Protein changes in human HEK293T cells lacking the complex I subunit NDUFS6

NDUFS6 is an accessory subunit of the NADH-oxidising N-module at the tip of the matrix arm of mitochondrial complex I. A CRISPR/Cas9 knockout clone of HEK293T cells was compared with the parental line. Both were grown in high-glucose medium supplemented with uridine. Defects in NDUFS6 cause a form of complex I deficiency in which mainly the N-module is affected.

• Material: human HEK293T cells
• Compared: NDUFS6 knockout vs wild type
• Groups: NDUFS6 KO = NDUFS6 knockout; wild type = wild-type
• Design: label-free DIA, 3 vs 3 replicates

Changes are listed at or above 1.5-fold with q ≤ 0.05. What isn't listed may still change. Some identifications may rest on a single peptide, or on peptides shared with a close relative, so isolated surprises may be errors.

Of 6209 proteins tested, 11 were higher and 15 lower in “NDUFS6 KO” than in “wild type”.

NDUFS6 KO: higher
Symbol,Name,Factor,Replicates agreeing
VAMP8,Vesicle-associated membrane protein 8,2.9-fold,3/3
ACSS1,"Acetyl-coenzyme A synthetase 2-like, mitochondrial",2-fold,3/3
ACY1,Aminoacylase-1,1.7-fold,3/3
SDC1,Syndecan-1,1.7-fold,3/3
SDSL,Serine dehydratase-like,1.6-fold,3/3
PCK2,"Phosphoenolpyruvate carboxykinase [GTP], mitochondrial",1.6-fold,3/3
LARP6,La-related protein 6,1.6-fold,3/3
DCLK1,Serine/threonine-protein kinase DCLK1,1.6-fold,3/3
CDC42EP1,Cdc42 effector protein 1,1.6-fold,3/3
INA,Alpha-internexin,1.6-fold,3/3
SYP,Synaptophysin,1.6-fold,3/3

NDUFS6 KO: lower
Gene,Protein,Factor,Replicates agreeing
SNAPIN,SNARE-associated protein Snapin,2.2-fold,3/3
CPPED1,Serine/threonine-protein phosphatase CPPED1,2-fold,3/3
METAP2,Methionine aminopeptidase 2,1.8-fold,3/3
PIK3C2A,Phosphatidylinositol 4-phosphate 3-kinase C2 domain-containing subunit alpha,1.7-fold,3/3
FABP5,Fatty acid-binding protein 5,1.7-fold,3/3
NDUFA12,NADH dehydrogenase [ubiquinone] 1 alpha subcomplex subunit 12,1.6-fold,3/3
PCDH7,Protocadherin-7,1.6-fold,3/3
RHOG,Rho-related GTP-binding protein RhoG,1.6-fold,3/3
CD81,CD81 antigen,1.6-fold,3/3
SCD,Stearoyl-CoA desaturase,1.6-fold,3/3
RRM1,Ribonucleoside-diphosphate reductase large subunit,1.5-fold,3/3
NDUFS4,"NADH dehydrogenase [ubiquinone] iron-sulfur protein 4, mitochondrial",1.5-fold,3/3
RIC8A,Chaperone Ric-8A,1.5-fold,3/3
TOLLIP,Toll-interacting protein,1.5-fold,3/3

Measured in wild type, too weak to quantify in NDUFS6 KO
Gene,Description,Replicates detected
NDUFS6,"NADH dehydrogenase [ubiquinone] iron-sulfur protein 6, mitochondrial",3/3

Few proteins other than NDUFS6 itself change. NDUFS4 and NDUFA12, accessory subunits near the N-module, fall only about 1.5- to 1.6-fold, in line with a partial rather than total loss of complex I. Some increases, such as PCK2, are also seen in cells with other respiratory chain defects and may reflect a general response to impaired respiration. The knockout replicates are repeats of a single clone, so clone-specific changes cannot be excluded.